# ugt-25 – UDP-glucuronosyltransferase, Caenorhabditis elegans [P91039]

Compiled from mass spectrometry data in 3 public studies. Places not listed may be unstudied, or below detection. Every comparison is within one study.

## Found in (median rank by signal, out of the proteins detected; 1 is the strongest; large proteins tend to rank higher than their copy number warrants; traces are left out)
• young adult	#2800 of 4900 (1 study)

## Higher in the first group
• adult day 5 vs adult day 1, in single whole adult Caenorhabditis elegans worms: 3.2× (n=11)
• adult day 12 vs adult day 2, both control RNAi, in whole adult Caenorhabditis elegans worms fed E. coli HT115: 2× (n=5)